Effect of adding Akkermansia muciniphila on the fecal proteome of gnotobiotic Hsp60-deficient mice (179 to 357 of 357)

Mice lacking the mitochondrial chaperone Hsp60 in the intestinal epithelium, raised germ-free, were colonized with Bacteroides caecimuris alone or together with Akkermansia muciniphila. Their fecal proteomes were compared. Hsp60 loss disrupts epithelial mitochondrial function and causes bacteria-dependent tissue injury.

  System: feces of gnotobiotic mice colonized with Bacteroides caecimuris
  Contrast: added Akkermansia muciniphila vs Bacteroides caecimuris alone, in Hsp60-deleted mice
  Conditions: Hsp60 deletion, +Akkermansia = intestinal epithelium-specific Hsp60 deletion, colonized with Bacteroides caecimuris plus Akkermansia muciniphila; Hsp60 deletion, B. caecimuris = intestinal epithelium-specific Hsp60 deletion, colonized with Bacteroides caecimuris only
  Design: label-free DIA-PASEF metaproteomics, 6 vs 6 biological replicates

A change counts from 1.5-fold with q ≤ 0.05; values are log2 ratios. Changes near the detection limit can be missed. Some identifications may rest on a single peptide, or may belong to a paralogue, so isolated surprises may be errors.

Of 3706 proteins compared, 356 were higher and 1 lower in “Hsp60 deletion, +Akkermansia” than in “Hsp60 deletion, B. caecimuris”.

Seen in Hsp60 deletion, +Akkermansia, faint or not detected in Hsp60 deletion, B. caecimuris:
Gene	Name	Replicates detected
groES	Co-chaperonin GroES	6/6
Amuc_0535	Phosphoribosylformylglycinamidine synthase	6/6
Amuc_0631	assimilatory sulfite reductase (NADPH)	6/6
Amuc_1443	Tetratricopeptide repeat protein	6/6
tig	Trigger factor	6/6
Amuc_1309	Aldose 1-epimerase	6/6
rpsK	Small ribosomal subunit protein uS11	6/6
Amuc_1033	Sulfatase	6/6
atpA	ATP synthase subunit alpha	6/6
Amuc_2129	Nickel-dependent hydrogenase large subunit	6/6
nuoD	NADH-quinone oxidoreductase subunit D	6/6
Amuc_0862	Anaerobic ribonucleoside-triphosphate reductase	6/6
Amuc_1751	1,4-alpha-glucan branching enzyme	6/6
nuoI	NADH-quinone oxidoreductase subunit I	6/6
purA	Adenylosuccinate synthetase	6/6
Amuc_0029	NAD-dependent epimerase/dehydratase	6/6
Amuc_0531	GreA/GreB family elongation factor	6/6
Amuc_1286	DNA topoisomerase (ATP-hydrolyzing)	5/6
Amuc_0235	Alpha-glucan phosphorylase	6/6
Amuc_2167	oligopeptidase A	6/6
nuoN	NADH-quinone oxidoreductase subunit N	6/6
gcvP	Glycine dehydrogenase (decarboxylating)	6/6
Amuc_1026	Peptidyl-prolyl cis-trans isomerase	6/6
Amuc_0969	Galactokinase	6/6
Amuc_1282	Peptidyl-prolyl cis-trans isomerase	6/6
Amuc_1120	Glycosyl hydrolase	5/6
dapB	4-hydroxy-tetrahydrodipicolinate reductase	6/6
Amuc_0451	Sulfatase	6/6
Amuc_1473	Uncharacterized protein	5/6
rpsH	Small ribosomal subunit protein uS8	6/6
aspS	Aspartate--tRNA(Asp/Asn) ligase	6/6
rpoA	DNA-directed RNA polymerase subunit alpha	6/6
Amuc_1965	Aspartokinase	6/6
Amuc_0730	ATP-grasp domain-containing protein	6/6
nusA	Transcription termination/antitermination protein NusA	6/6
Amuc_1039	Outer membrane autotransporter barrel domain protein	5/6
nuoH	NADH-quinone oxidoreductase subunit H	6/6
nuoB	NADH-quinone oxidoreductase subunit B	6/6
Amuc_1984	Methylmalonyl-CoA mutase	6/6
Amuc_1439	Organic solvent tolerance protein OstA-like protein	5/6
Amuc_0533	Uncharacterized protein	5/6
Amuc_1869	starch synthase	6/6
ppk	Polyphosphate kinase	6/6
recA	Protein RecA	6/6
Amuc_0584	Outer membrane autotransporter barrel domain protein	6/6
Amuc_0097	ROK family protein	6/6
Amuc_2134	DUF4870 domain-containing protein	6/6
Amuc_1425	Kelch repeat-containing protein	6/6
Amuc_1606	Proton-translocating NADH-quinone oxidoreductase, chain L	6/6
Amuc_0148	Saccharopine dehydrogenase	6/6
Amuc_0457	Phosphoribosylformylglycinamidine cyclo-ligase	5/6
rpmJ	Large ribosomal subunit protein bL36	5/6
gcvT	Aminomethyltransferase	6/6
prs	Ribose-phosphate pyrophosphokinase	6/6
Amuc_1841	Thioredoxin domain	6/6
ilvD	Dihydroxy-acid dehydratase	6/6
Amuc_0543	Tetratricopeptide repeat protein	6/6
secD	Multifunctional fusion protein	6/6
purD	Phosphoribosylamine--glycine ligase	6/6
ileS	Isoleucine--tRNA ligase	6/6
Amuc_1631	Carboxyl-terminal protease	6/6
pheT	Phenylalanine--tRNA ligase beta subunit	6/6
Amuc_0162	DUF883 domain-containing protein	6/6
Amuc_1770	Transcriptional regulator, AsnC family	5/6
rpsU	Small ribosomal subunit protein bS21	5/6
Amuc_0127	Transposase IS3/IS911 family protein	6/6
lysA	Diaminopimelate decarboxylase	6/6
Amuc_1498	Laccase domain-containing protein	5/6
pheS	Phenylalanine--tRNA ligase alpha subunit	6/6
Amuc_0872	Acetylornithine and succinylornithine aminotransferase	6/6
Amuc_1868	Glycoside hydrolase family 57	6/6
Amuc_0857	Response regulator receiver protein	6/6
Amuc_2103	Methionine--tRNA ligase	5/6
adk	Adenylate kinase	5/6
gltX	Glutamate--tRNA ligase	6/6
Amuc_0541	Ribonuclease G	6/6
pfkA	ATP-dependent 6-phosphofructokinase	6/6
Amuc_1100	Uncharacterized protein	5/6
infB	Translation initiation factor IF-2	6/6
Amuc_2042	Transporter, hydrophobe/amphiphile efflux-1 (HAE1) family	6/6
Amuc_1605	Proton-translocating NADH-quinone oxidoreductase, chain M	6/6
Amuc_0111	Dihydroorotase, multifunctional complex type	5/6
leuS	Leucine--tRNA ligase	6/6
Amuc_0988	TatD-related deoxyribonuclease	5/6
Amuc_0222	Uncharacterized protein	6/6
Amuc_1638	Type II and III secretion system protein	5/6
Amuc_1099	Uncharacterized protein	6/6
Amuc_1673	Regulatory protein GntR HTH	6/6
hisG	ATP phosphoribosyltransferase	6/6
hisI	Phosphoribosyl-AMP cyclohydrolase	6/6
map	Methionine aminopeptidase	5/6
Amuc_0022	Lipolytic protein G-D-S-L family	6/6
rpsN	Small ribosomal subunit protein uS14	5/6
Amuc_0790	O-acetylhomoserine/O-acetylserine sulfhydrylase	6/6
Amuc_0166	Twitching motility protein	6/6
Amuc_1124	Terpene cyclase/mutase family protein	6/6
nusG	Transcription termination/antitermination protein NusG	6/6
Amuc_1995	Tryptophanase	6/6
Amuc_0887	2-oxoisovalerate dehydrogenase subunit alpha	6/6
dnaJ	Chaperone protein DnaJ	6/6
Amuc_1703	Ferritin	5/6
Amuc_0454	Sialate O-acetylesterase domain-containing protein	5/6
Amuc_0530	Transketolase	6/6
rpmC	Large ribosomal subunit protein uL29	5/6
rbfA	Ribosome-binding factor A	6/6
Amuc_1591	Cytidyltransferase-related domain protein	5/6
Amuc_1091	Cytochrome-c peroxidase	5/6
valS	Valine--tRNA ligase	5/6
Amuc_1397	Histidine--tRNA ligase	5/6
Amuc_1525	Prepilin-type N-terminal cleavage/methylation domain-containing protein	5/6
Amuc_1714	Histidinol dehydrogenase	6/6
Amuc_1650	Acetolactate synthase	6/6
Amuc_1608	NADH-quinone oxidoreductase subunit J	5/6
Amuc_0121	Sulfatase	6/6
Amuc_0676	3-deoxy-8-phosphooctulonate synthase	6/6
pyrG	CTP synthase	5/6
Amuc_0745	Prepilin-type N-terminal cleavage/methylation domain-containing protein	5/6
secA	Protein translocase subunit SecA	6/6
Amuc_0724	Glucan endo-1,3-beta-D-glucosidase	5/6
Amuc_2099	Uncharacterized protein	5/6
Amuc_1588	YlbF family regulator	6/6
hisC	Histidinol-phosphate aminotransferase	5/6
Amuc_2037	Iron-sulfur cluster carrier protein	5/6
Amuc_2106	Malate dehydrogenase (Oxaloacetate-decarboxylating) (NADP(+))	6/6
Amuc_0691	Thioredoxin	6/6
Amuc_1440	Nitroreductase	5/6
Amuc_0547	Biopolymer transporter ExbD	5/6
Amuc_0694	HlyD family efflux transporter periplasmic adaptor subunit	6/6
floA	Flotillin-like protein FloA	6/6
Amuc_1434	DUF6268 domain-containing protein	6/6
Amuc_0059	ATPase AAA-2 domain protein	6/6
Amuc_1569	Uncharacterized protein	5/6
Amuc_1500	Polysaccharide deacetylase	6/6
lysS	Lysine--tRNA ligase	6/6
Amuc_1435	UDP-glucose 6-dehydrogenase	5/6
fcl	GDP-L-fucose synthase	6/6
Amuc_0539	Glycoside hydrolase family 2 sugar binding	6/6
Amuc_1185	LL-diaminopimelate aminotransferase	6/6
arcB	Ornithine carbamoyltransferase	6/6
asd	Aspartate-semialdehyde dehydrogenase	5/6
Amuc_0856	YidE/YbjL duplication	6/6
Amuc_1524	Prepilin-type N-terminal cleavage/methylation domain-containing protein	6/6
Amuc_1531	Anthranilate synthase	5/6
Amuc_1720	AMP-dependent synthetase and ligase	5/6
Amuc_0803	Coagulation factor 5/8 type domain protein	6/6
fhs	Formate--tetrahydrofolate ligase	6/6
Amuc_1951	NADH:flavin oxidoreductase/NADH oxidase	5/6
argC	N-acetyl-gamma-glutamyl-phosphate reductase	6/6
rpmI	Large ribosomal subunit protein bL35	5/6
proS	Proline--tRNA ligase	6/6
Amuc_0165	Twitching motility protein	6/6
Amuc_1865	MotA/TolQ/ExbB proton channel	6/6
Amuc_1438	Glycosyl hydrolase family 98 putative carbohydrate binding module	6/6
mreB	Cell shape-determining protein MreB	6/6
Amuc_1025	Disulfide bond chaperones of the HSP33 family-like protein	5/6
Amuc_2127	Carbohydrate-selective porin OprB	6/6
folD	Bifunctional protein FolD	5/6
thrS	Threonine--tRNA ligase	6/6
cysS	Cysteine--tRNA ligase	5/6
Amuc_2056	Rubrerythrin diiron-binding domain-containing protein	5/6
Amuc_1320	MscS Mechanosensitive ion channel	6/6
obg	GTPase Obg	5/6
leuA	2-isopropylmalate synthase	6/6
mscL	Large-conductance mechanosensitive channel	5/6
Amuc_1694	Cytochrome d ubiquinol oxidase, subunit II	6/6
Amuc_1771	Aminotransferase	6/6
Amuc_1238	MotA/TolQ/ExbB proton channel	6/6
Amuc_1583	Prepilin-type N-terminal cleavage/methylation domain-containing protein	6/6
Amuc_1103	Glutamyl aminopeptidase	6/6
Amuc_0025	Tetratricopeptide TPR_2 repeat protein	6/6
Amuc_0744	Phospho-2-dehydro-3-deoxyheptonate aldolase	6/6
Amuc_0094	Small ribosomal subunit protein bS18	6/6
Amuc_0908	Peptidase M60 domain-containing protein	5/6
Amuc_1941	Adenylosuccinate lyase	6/6
argS	Arginine--tRNA ligase	6/6
serS	Serine--tRNA ligase	5/6
Amuc_0458	Glutamine amidotransferase class-II	5/6
Amuc_0343	Thiol:disulfide interchange protein-like protein	5/6
Amuc_1798	cysteine-S-conjugate beta-lyase	5/6